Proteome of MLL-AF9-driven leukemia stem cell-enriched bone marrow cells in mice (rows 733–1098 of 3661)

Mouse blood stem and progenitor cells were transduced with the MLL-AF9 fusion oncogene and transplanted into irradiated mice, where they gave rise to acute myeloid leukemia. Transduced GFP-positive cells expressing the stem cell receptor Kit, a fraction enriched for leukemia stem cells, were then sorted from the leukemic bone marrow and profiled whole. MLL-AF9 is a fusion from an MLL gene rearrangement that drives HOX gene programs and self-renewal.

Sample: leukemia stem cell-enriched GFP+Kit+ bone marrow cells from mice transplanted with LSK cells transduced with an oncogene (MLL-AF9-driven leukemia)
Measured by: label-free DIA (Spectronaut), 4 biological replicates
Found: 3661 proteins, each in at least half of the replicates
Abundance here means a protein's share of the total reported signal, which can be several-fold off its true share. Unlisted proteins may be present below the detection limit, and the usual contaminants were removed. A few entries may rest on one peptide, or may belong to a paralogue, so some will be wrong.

Hmgb3 (High mobility group protein B3): 160 ppm; Fh (Fumarate hydratase, mitochondrial): 160 ppm; Rpa1 (Replication protein A 70 kDa DNA-binding subunit): 160 ppm; Pxmp2 (Peroxisomal membrane protein 2): 160 ppm; Marcksl1 (MARCKS-related protein): 160 ppm; Psmc3 (26S proteasome regulatory subunit 6A): 160 ppm; Rpl38 (Large ribosomal subunit protein eL38): 160 ppm; Ugcg (Ceramide glucosyltransferase): 160 ppm; Flot2 (Flotillin-2): 160 ppm; Eif3d (Eukaryotic translation initiation factor 3 subunit D): 160 ppm; Psmc1 (26S proteasome regulatory subunit 4): 150 ppm; Stfa2 (Stefin-2): 150 ppm; Spcs2 (Signal peptidase complex subunit 2): 150 ppm; Ccar2 (Cell cycle and apoptosis regulator protein 2): 150 ppm; Prkcd (Protein kinase C delta type): 150 ppm; Atp5f1e (ATP synthase F(1) complex subunit epsilon, mitochondrial): 150 ppm; Prdx3 (Thioredoxin-dependent peroxide reductase, mitochondrial): 150 ppm; Aqr (RNA helicase aquarius): 150 ppm; Map3k15/Map3k5 (Mitogen-activated protein kinase kinase kinase 15): 150 ppm; Got2 (Aspartate aminotransferase, mitochondrial): 150 ppm; Snrnp200 (U5 small nuclear ribonucleoprotein 200 kDa helicase): 150 ppm; Cdv3 (Protein CDV3): 150 ppm; Rad23b (UV excision repair protein RAD23 homolog B): 150 ppm; Dock8 (Dedicator of cytokinesis protein 8): 150 ppm.
Qdpr (Dihydropteridine reductase): 150 ppm; Eml2 (Echinoderm microtubule-associated protein-like 2): 150 ppm; Hck (Tyrosine-protein kinase HCK): 150 ppm; Uggt1 (UDP-glucose:glycoprotein glucosyltransferase 1): 150 ppm; Bclaf1 (Bcl-2-associated transcription factor 1): 150 ppm; Clec10a (C-type lectin domain family 10 member A): 150 ppm; Etfa (Electron transfer flavoprotein subunit alpha, mitochondrial): 150 ppm; Nipal1/Nipa2 (Magnesium transporter NIPA3): 150 ppm; Snrpa (U1 small nuclear ribonucleoprotein A): 150 ppm; Hsd17b11 (Estradiol 17-beta-dehydrogenase 11): 150 ppm; Rpl34 (Large ribosomal subunit protein eL34): 150 ppm; Tmem43 (Transmembrane protein 43): 150 ppm; Pdhb (Pyruvate dehydrogenase E1 component subunit beta, mitochondrial): 150 ppm; Gars1 (Glycine--tRNA ligase): 150 ppm; Lman2 (Vesicular integral-membrane protein VIP36): 150 ppm; Tpr (Nucleoprotein TPR): 150 ppm; Gmds (GDP-mannose 4,6 dehydratase): 150 ppm; Psmd2 (26S proteasome non-ATPase regulatory subunit 2): 150 ppm; Lman1 (Protein ERGIC-53): 150 ppm; Ppm1g (Protein phosphatase 1G): 150 ppm; Ap1b1 (AP-1 complex subunit beta-1): 150 ppm; Nomo1 (BOS complex subunit NOMO1): 150 ppm; Etf1 (Eukaryotic peptide chain release factor subunit 1): 150 ppm; Sf3b3 (Splicing factor 3B subunit 3): 150 ppm.
Agps (Alkyldihydroxyacetonephosphate synthase, peroxisomal): 150 ppm; St13 (Hsc70-interacting protein): 150 ppm; Scn10a (Sodium channel protein type 10 subunit alpha): 150 ppm; Cand1 (Cullin-associated NEDD8-dissociated protein 1): 150 ppm; Hdac1 (Histone deacetylase 1): 140 ppm; Pycr3 (Pyrroline-5-carboxylate reductase 3): 140 ppm; Acly (ATP-citrate synthase): 140 ppm; Acot13 (Acyl-coenzyme A thioesterase 13): 140 ppm; Umps (Uridine 5'-monophosphate synthase): 140 ppm; Rab2a (Ras-related protein Rab-2A): 140 ppm; Lcp2 (Lymphocyte cytosolic protein 2): 140 ppm; Puf60 (Poly(U)-binding-splicing factor PUF60): 140 ppm; Alyref (THO complex subunit 4): 140 ppm; Ppp6r1 (Serine/threonine-protein phosphatase 6 regulatory subunit 1): 140 ppm; Vamp5 (Vesicle-associated membrane protein 5): 140 ppm; Pp2d1 (Protein phosphatase 2C-like domain-containing protein 1): 140 ppm; Copz1 (Coatomer subunit zeta-1): 140 ppm; Kars1 (Lysine--tRNA ligase): 140 ppm; Raver1 (Ribonucleoprotein PTB-binding 1): 140 ppm; Rab10 (Ras-related protein Rab-10): 140 ppm; Vps26b (Vacuolar protein sorting-associated protein 26B): 140 ppm; Pmm2 (Phosphomannomutase 2): 140 ppm; Ncoa7 (Nuclear receptor coactivator 7): 140 ppm; Sf3a1 (Splicing factor 3A subunit 1): 140 ppm.
Rps17 (Small ribosomal subunit protein eS17): 140 ppm; Psmd7 (26S proteasome non-ATPase regulatory subunit 7): 140 ppm; H1-0 (Histone H1.0): 140 ppm; Shmt1 (Serine hydroxymethyltransferase, cytosolic): 140 ppm; Smc1a (Structural maintenance of chromosomes protein 1A): 140 ppm; Tspan14 (Tetraspanin-14): 140 ppm; Fkbp5 (Peptidyl-prolyl cis-trans isomerase FKBP5): 140 ppm; Srrt (Serrate RNA effector molecule homolog): 140 ppm; Glrx (Glutaredoxin-1): 140 ppm; Eif3b (Eukaryotic translation initiation factor 3 subunit B): 140 ppm; Ywhaq (14-3-3 protein theta): 140 ppm; Hdlbp (Vigilin): 140 ppm; Nudt21 (Cleavage and polyadenylation specificity factor subunit 5): 140 ppm; Jpt2 (Jupiter microtubule associated homolog 2): 140 ppm; Bin1 (Myc box-dependent-interacting protein 1): 140 ppm; Psmc4 (26S proteasome regulatory subunit 6B): 140 ppm; Sh3bp1 (SH3 domain-binding protein 1): 140 ppm; Dld (Dihydrolipoyl dehydrogenase, mitochondrial): 140 ppm; Myo1g (Unconventional myosin-Ig): 140 ppm; Tpt1 (Translationally-controlled tumor protein): 140 ppm; Srrm2 (Serine/arginine repetitive matrix protein 2): 140 ppm; Copb2 (Coatomer subunit beta'): 140 ppm; Ppm1h (Protein phosphatase 1H): 140 ppm; Arl6ip1 (ADP-ribosylation factor-like protein 6-interacting protein 1): 140 ppm.
Sec61a1 (Protein transport protein Sec61 subunit alpha isoform 1): 140 ppm; Dcps (m7GpppX diphosphatase): 140 ppm; Ap2b1 (AP-2 complex subunit beta): 130 ppm; Tbcb (Tubulin-folding cofactor B): 130 ppm; Slk (STE20-like serine/threonine-protein kinase): 130 ppm; Sumo1 (Small ubiquitin-related modifier 1): 130 ppm; Stt3a (Dolichyl-diphosphooligosaccharide--protein glycosyltransferase subunit STT3A): 130 ppm; Ngp (Neutrophilic granule protein): 130 ppm; Spcs3 (Signal peptidase complex subunit 3): 130 ppm; F13a1 (Coagulation factor XIII A chain): 130 ppm; Lamtor1 (Ragulator complex protein LAMTOR1): 130 ppm; Capza2 (F-actin-capping protein subunit alpha-2): 130 ppm; Nup155 (Nuclear pore complex protein Nup155): 130 ppm; Ufc1 (Ubiquitin-fold modifier-conjugating enzyme 1): 130 ppm; Dok3 (Docking protein 3): 130 ppm; Acat1 (Acetyl-CoA acetyltransferase, mitochondrial): 130 ppm; Flot1 (Flotillin-1): 130 ppm; Edf1 (Endothelial differentiation-related factor 1): 130 ppm; Kif5b (Kinesin-1 heavy chain): 130 ppm; H2ac21 (Histone H2A type 2-B): 130 ppm; Tapbp (Tapasin): 130 ppm; Rrm1 (Ribonucleoside-diphosphate reductase large subunit): 130 ppm; Atp5pf (ATP synthase peripheral stalk subunit F6, mitochondrial): 130 ppm; Smc2 (Structural maintenance of chromosomes protein 2): 130 ppm.
Ggh (Gamma-glutamyl hydrolase): 130 ppm; Nucb2 (Nucleobindin-2): 130 ppm; Cul1 (Cullin-1): 130 ppm; Lyn (Tyrosine-protein kinase Lyn): 130 ppm; Lims1 (LIM and senescent cell antigen-like-containing domain protein 1): 130 ppm; Farsb (Phenylalanine--tRNA ligase beta subunit): 130 ppm; Rbm39 (RNA-binding protein 39): 130 ppm; Blvra (Biliverdin reductase A): 130 ppm; Cdk6 (Cyclin-dependent kinase 6): 130 ppm; Dctn2 (Dynactin subunit 2): 130 ppm; Nap1l1 (Nucleosome assembly protein 1-like 1): 130 ppm; Dpm1 (Dolichol-phosphate mannosyltransferase subunit 1): 130 ppm; Eif1a/Eif1ax (Eukaryotic translation initiation factor 1A): 130 ppm; Mark2 (Serine/threonine-protein kinase MARK2): 130 ppm; Snw1 (SNW domain-containing protein 1): 130 ppm; Cad (Multifunctional protein CAD): 130 ppm; Fut8 (Alpha-(1,6)-fucosyltransferase): 130 ppm; Ube2v1 (Ubiquitin-conjugating enzyme E2 variant 1): 130 ppm; Hm13 (Signal peptide peptidase): 130 ppm; Rab14 (Ras-related protein Rab-14): 130 ppm; Ankef1 (Ankyrin repeat and EF-hand domain-containing protein 1): 130 ppm; Dnajc9 (DnaJ homolog subfamily C member 9): 130 ppm; Def6 (Differentially expressed in FDCP 6): 130 ppm; Snu13 (NHP2-like protein 1): 130 ppm.
Ttr (Transthyretin): 130 ppm; Atp6v1g1 (V-type proton ATPase subunit G 1): 130 ppm; Atp5pb (ATP synthase peripheral stalk subunit b, mitochondrial): 130 ppm; Rpl24 (Large ribosomal subunit protein eL24): 130 ppm; Nsun2 (RNA cytosine C(5)-methyltransferase NSUN2): 130 ppm; Eftud2 (116 kDa U5 small nuclear ribonucleoprotein component): 130 ppm; Sae1 (SUMO-activating enzyme subunit 1): 130 ppm; Ddx42 (ATP-dependent RNA helicase DDX42): 130 ppm; Ltbp1 (Latent-transforming growth factor beta-binding protein 1): 130 ppm; Dync1h1 (Cytoplasmic dynein 1 heavy chain 1): 130 ppm; Cox6b1 (Cytochrome c oxidase subunit 6B1): 130 ppm; Polr2e (DNA-directed RNA polymerases I, II, and III subunit RPABC1): 130 ppm; FAM120A (Constitutive coactivator of PPAR-gamma-like protein 1): 130 ppm; Rangap1 (Ran GTPase-activating protein 1): 130 ppm; Acsl1 (Long-chain-fatty-acid--CoA ligase 1): 130 ppm; Fkbp3 (Peptidyl-prolyl cis-trans isomerase FKBP3): 130 ppm; Eif4a3 (Eukaryotic initiation factor 4A-III): 130 ppm; Tsc22d3 (TSC22 domain family protein 3): 130 ppm; Capns1 (Calpain small subunit 1): 130 ppm; Hp1bp3 (Heterochromatin protein 1-binding protein 3): 130 ppm; Mtdh (Protein LYRIC): 120 ppm; Man2b1 (Lysosomal alpha-mannosidase): 120 ppm; Ppp2cb (Serine/threonine-protein phosphatase 2A catalytic subunit beta isoform): 120 ppm; Aldh4a1 (Delta-1-pyrroline-5-carboxylate dehydrogenase, mitochondrial): 120 ppm.
Cat (Catalase): 120 ppm; Psma5 (Proteasome subunit alpha type-5): 120 ppm; Cebpe (CCAAT/enhancer-binding protein epsilon): 120 ppm; Ttn (Titin): 120 ppm; Pwp1 (Periodic tryptophan protein 1 homolog): 120 ppm; Ccdc22 (Coiled-coil domain-containing protein 22): 120 ppm; Eif2s3x (Eukaryotic translation initiation factor 2 subunit 3, X-linked): 120 ppm; Pde12 (2',5'-phosphodiesterase 12): 120 ppm; Atp5f1d (ATP synthase F(1) complex subunit delta, mitochondrial): 120 ppm; Stxbp2 (Syntaxin-binding protein 2): 120 ppm; Vma21 (Vacuolar ATPase assembly integral membrane protein Vma21): 120 ppm; Msra (Mitochondrial peptide methionine sulfoxide reductase): 120 ppm; Gpsm3 (G-protein-signaling modulator 3): 120 ppm; Tfam (Transcription factor A, mitochondrial): 120 ppm; Pts (6-pyruvoyl tetrahydrobiopterin synthase): 120 ppm, seen in 3 of 4; Cab39 (Calcium-binding protein 39): 120 ppm; Hnrnpdl (Heterogeneous nuclear ribonucleoprotein D-like): 120 ppm; Nop56 (Nucleolar protein 56): 120 ppm; Eif4g1 (Eukaryotic translation initiation factor 4 gamma 1): 120 ppm; Stk4 (Serine/threonine-protein kinase 4): 120 ppm; A2m (Alpha-2-macroglobulin-P): 120 ppm; Rps29 (Small ribosomal subunit protein uS14): 120 ppm; Magt1 (Dolichyl-diphosphooligosaccharide--protein glycosyltransferase subunit MAGT1): 120 ppm; Arf5 (ADP-ribosylation factor 5): 120 ppm.
Sh3kbp1 (SH3 domain-containing kinase-binding protein 1): 120 ppm; Chd4 (Chromodomain-helicase-DNA-binding protein 4): 120 ppm; Psmc5 (26S proteasome regulatory subunit 8): 120 ppm; Stag2 (Cohesin subunit SA-2): 120 ppm; Nme1 (Nucleoside diphosphate kinase A): 120 ppm; Cuta (Protein CutA): 120 ppm; Prkar2b (cAMP-dependent protein kinase type II-beta regulatory subunit): 120 ppm; Vdac1 (Non-selective voltage-gated ion channel VDAC1): 120 ppm; Pstpip1 (Proline-serine-threonine phosphatase-interacting protein 1): 120 ppm; Cpne1 (Copine-1): 120 ppm; Dnajc8 (DnaJ homolog subfamily C member 8): 120 ppm; Pds5b (Sister chromatid cohesion protein PDS5 homolog B): 120 ppm; Bcap31 (B-cell receptor-associated protein 31): 120 ppm; Ogfr (Opioid growth factor receptor): 120 ppm; Copb1 (Coatomer subunit beta): 120 ppm; Rela (Transcription factor p65): 120 ppm; Hbb-b1 (Hemoglobin subunit beta-1): 120 ppm; Tcof1 (Treacle protein): 120 ppm; Copg1 (Coatomer subunit gamma-1): 120 ppm; Tmed3 (Transmembrane emp24 domain-containing protein 3): 120 ppm; Tmx1 (Thioredoxin-related transmembrane protein 1): 120 ppm; Snx3 (Sorting nexin-3): 120 ppm; Erp29 (Endoplasmic reticulum resident protein 29): 120 ppm; Sod1 (Superoxide dismutase [Cu-Zn]): 120 ppm.
Smtn (Smoothelin): 120 ppm; Ipo5 (Importin-5): 120 ppm; Tmed10 (Transmembrane emp24 domain-containing protein 10): 120 ppm; Btf3l4 (Transcription factor BTF3 homolog 4): 120 ppm; Gmpr2 (GMP reductase 2): 120 ppm; Aars1 (Alanine--tRNA ligase, cytoplasmic): 120 ppm; Dnajc2 (DnaJ homolog subfamily C member 2): 120 ppm; Samm50 (Sorting and assembly machinery component 50 homolog): 120 ppm; Dhfr (Dihydrofolate reductase): 120 ppm; Cggbp1 (CGG triplet repeat-binding protein 1): 120 ppm; Tap1 (Antigen peptide transporter 1): 120 ppm; Sap18 (Histone deacetylase complex subunit SAP18): 120 ppm; Por (NADPH--cytochrome P450 reductase): 120 ppm; Mat2a (S-adenosylmethionine synthase isoform type-2): 120 ppm; Eci1 (Enoyl-CoA delta isomerase 1, mitochondrial): 110 ppm; Lsp1 (Lymphocyte-specific protein 1): 110 ppm; Mif (Macrophage migration inhibitory factor): 110 ppm; Fasn (Fatty acid synthase): 110 ppm; Smc4 (Structural maintenance of chromosomes protein 4): 110 ppm; Flii (Protein flightless-1 homolog): 110 ppm; Ube2i (SUMO-conjugating enzyme UBC9): 110 ppm; Chdh (Choline dehydrogenase, mitochondrial): 110 ppm; Rpl22l1 (Ribosomal protein eL22-like 1): 110 ppm; Sucla2 (Succinate--CoA ligase [ADP-forming] subunit beta, mitochondrial): 110 ppm.
Srp14 (Signal recognition particle 14 kDa protein): 110 ppm; Ctbp1 (C-terminal-binding protein 1): 110 ppm; Syncrip (Heterogeneous nuclear ribonucleoprotein Q): 110 ppm; Smarcc1 (SWI/SNF complex subunit SMARCC1): 110 ppm; Yars1 (Tyrosine--tRNA ligase, cytoplasmic): 110 ppm; Eif5 (Eukaryotic translation initiation factor 5): 110 ppm; Lcn2 (Neutrophil gelatinase-associated lipocalin): 110 ppm; Slc25a11 (Mitochondrial 2-oxoglutarate/malate carrier protein): 110 ppm; Grhpr (Glyoxylate reductase/hydroxypyruvate reductase): 110 ppm; Cbx1 (Chromobox protein homolog 1): 110 ppm; Rpl18a (Large ribosomal subunit protein eL20): 110 ppm; Nup35 (Nucleoporin NUP35): 110 ppm; Rps28 (Small ribosomal subunit protein eS28): 110 ppm; Ptgs1 (Prostaglandin G/H synthase 1): 110 ppm; Sqor (Sulfide:quinone oxidoreductase, mitochondrial): 110 ppm; Sdhb (Succinate dehydrogenase [ubiquinone] iron-sulfur subunit, mitochondrial): 110 ppm; Swap70 (Switch-associated protein 70): 110 ppm; Abcf2 (ATP-binding cassette sub-family F member 2): 110 ppm; Gar1 (H/ACA ribonucleoprotein complex subunit 1): 110 ppm; Mapkapk2 (MAP kinase-activated protein kinase 2): 110 ppm; Ap1m1 (AP-1 complex subunit mu-1): 110 ppm; Wbp11 (WW domain-binding protein 11): 110 ppm; Smpdl3a (Cyclic GMP-AMP phosphodiesterase SMPDL3A): 110 ppm; Ampd2 (AMP deaminase 2): 110 ppm.
Mri1 (Methylthioribose-1-phosphate isomerase): 110 ppm; Pds5a (Sister chromatid cohesion protein PDS5 homolog A): 110 ppm; M6pr (Cation-dependent mannose-6-phosphate receptor): 110 ppm; Gstp1 (Glutathione S-transferase P 1): 110 ppm; Mat2b (Methionine adenosyltransferase 2 subunit beta): 110 ppm; Slc28a2 (Sodium/nucleoside cotransporter 2): 110 ppm; Psmd13 (26S proteasome non-ATPase regulatory subunit 13): 110 ppm; Rps27l (Small ribosomal subunit protein eS27-like): 110 ppm; Celf2 (CUGBP Elav-like family member 2): 110 ppm; Immt (MICOS complex subunit Mic60): 110 ppm; Lypla2 (Acyl-protein thioesterase 2): 110 ppm; Mbnl1 (Muscleblind-like protein 1): 110 ppm; Csrp1 (Cysteine and glycine-rich protein 1): 110 ppm; Safb (Scaffold attachment factor B1): 110 ppm; Psmd6 (26S proteasome non-ATPase regulatory subunit 6): 110 ppm; Rfc2 (Replication factor C subunit 2): 110 ppm; Actn1 (Alpha-actinin-1): 110 ppm; Napa (Alpha-soluble NSF attachment protein): 110 ppm; Rpl36 (Large ribosomal subunit protein eL36): 110 ppm; Prrc2c (Protein PRRC2C): 110 ppm; Psmd3 (26S proteasome non-ATPase regulatory subunit 3): 110 ppm; Tmco1 (Calcium load-activated calcium channel): 110 ppm; Stx7 (Syntaxin-7): 110 ppm; Tcerg1 (Transcription elongation regulator 1): 110 ppm.
Lrrfip1 (Leucine-rich repeat flightless-interacting protein 1): 110 ppm; Oxsr1 (Serine/threonine-protein kinase OSR1): 110 ppm; U2af2 (Splicing factor U2AF 65 kDa subunit): 110 ppm; Pnpo (Pyridoxine-5'-phosphate oxidase): 110 ppm; Ccdc47 (PAT complex subunit CCDC47): 110 ppm; Atp5mg (ATP synthase F(0) complex subunit g, mitochondrial): 110 ppm; Twf2 (Twinfilin-2): 110 ppm; Ppp6c (Serine/threonine-protein phosphatase 6 catalytic subunit): 110 ppm; Tmod3 (Tropomodulin-3): 110 ppm; Sart3 (Spliceosome associated factor 3, U4/U6 recycling protein): 110 ppm; Ripor2 (Rho family-interacting cell polarization regulator 2): 110 ppm; Psmd14 (26S proteasome non-ATPase regulatory subunit 14): 110 ppm; Hand2 (Heart- and neural crest derivatives-expressed protein 2): 110 ppm; Lepr (Leptin receptor): 110 ppm; Psmd4 (26S proteasome non-ATPase regulatory subunit 4): 110 ppm; Dbi (Acyl-CoA-binding protein): 110 ppm; Rrm2 (Ribonucleoside-diphosphate reductase subunit M2): 110 ppm; Snrpb2 (U2 small nuclear ribonucleoprotein B''): 110 ppm; Ermp1 (Endoplasmic reticulum metallopeptidase 1): 110 ppm; Kif2b (Kinesin-like protein KIF2B): 110 ppm; Ppp6r3 (Serine/threonine-protein phosphatase 6 regulatory subunit 3): 110 ppm; Dync1li1 (Cytoplasmic dynein 1 light intermediate chain 1): 110 ppm; Pbrm1 (Protein polybromo-1): 110 ppm; Glyr1 (Cytokine-like nuclear factor N-PAC): 100 ppm.
Dpysl2 (Dihydropyrimidinase-related protein 2): 100 ppm; Erh (Enhancer of rudimentary homolog): 100 ppm; Il16 (Pro-interleukin-16): 100 ppm; Aip (AH receptor-interacting protein): 100 ppm; Hba (Hemoglobin subunit alpha): 100 ppm; Adh5 (Alcohol dehydrogenase class-3): 100 ppm; Bola2 (BolA-like protein 2): 100 ppm; Cse1l (Exportin-2): 100 ppm; Upf1 (Regulator of nonsense transcripts 1): 100 ppm; Tm9sf2 (Transmembrane 9 superfamily member 2): 100 ppm; Txnrd1 (Thioredoxin reductase 1, cytoplasmic): 100 ppm; Btf3 (Transcription factor BTF3): 100 ppm; Ppp3ca (Protein phosphatase 3 catalytic subunit alpha): 100 ppm; Rab32 (Ras-related protein Rab-32): 100 ppm; Prep (Prolyl endopeptidase): 100 ppm; Mtrex (Exosome RNA helicase MTR4): 100 ppm; Pfdn2 (Prefoldin subunit 2): 100 ppm; Efhd2 (EF-hand domain-containing protein D2): 100 ppm; Vdac3 (Non-selective voltage-gated ion channel VDAC3): 100 ppm; Snf8 (Vacuolar-sorting protein SNF8): 100 ppm; Gspt1 (Eukaryotic peptide chain release factor GTP-binding subunit ERF3A): 100 ppm; Derl1 (Derlin-1): 100 ppm; Ppid (Peptidyl-prolyl cis-trans isomerase D): 100 ppm; Polr2b (DNA-directed RNA polymerase II subunit RPB2): 100 ppm.
Eif4g2 (Eukaryotic translation initiation factor 4 gamma 2): 100 ppm; Ccdc171 (Coiled-coil domain-containing protein 171): 100 ppm, seen in 3 of 4; Metap2 (Methionine aminopeptidase 2): 100 ppm; Lyz2 (Lysozyme C-2): 100 ppm; Psmc6 (26S proteasome regulatory subunit 10B): 100 ppm; Acox3 (Peroxisomal acyl-coenzyme A oxidase 3): 100 ppm; Twf1 (Twinfilin-1): 100 ppm; Poldip3 (Polymerase delta-interacting protein 3): 100 ppm; Arf4 (ADP-ribosylation factor 4): 100 ppm; Apobr (Apolipoprotein B receptor): 100 ppm; Mlkl (Mixed lineage kinase domain-like protein): 100 ppm; Rnf114 (E3 ubiquitin-protein ligase RNF114): 100 ppm; Grn (Progranulin): 100 ppm; Rpa2 (Replication protein A 32 kDa subunit): 100 ppm; Strap (Serine-threonine kinase receptor-associated protein): 100 ppm; Cdc5l (Cell division cycle 5-like protein): 100 ppm; Atl3 (Atlastin-3): 99 ppm; Gnb2 (Guanine nucleotide-binding protein G(I)/G(S)/G(T) subunit beta-2): 99 ppm; Pgp (Glycerol-3-phosphate phosphatase): 99 ppm; Nup93 (Nuclear pore complex protein Nup93): 98 ppm; Larp1 (La-related protein 1): 98 ppm; Vbp1 (Prefoldin subunit 3): 98 ppm; Mcu (Calcium uniporter protein, mitochondrial): 98 ppm; Gmip (GEM-interacting protein): 98 ppm.
Psmd8 (26S proteasome non-ATPase regulatory subunit 8): 98 ppm; Hexa (Beta-hexosaminidase subunit alpha): 98 ppm; Ero1a (ERO1-like protein alpha): 98 ppm; Smarca4 (SWI/SNF-related matrix-associated actin-dependent regulator of chromatin subfamily A member 4): 98 ppm; Cherp (Calcium homeostasis endoplasmic reticulum protein): 98 ppm; Phf5a (PHD finger-like domain-containing protein 5A): 98 ppm.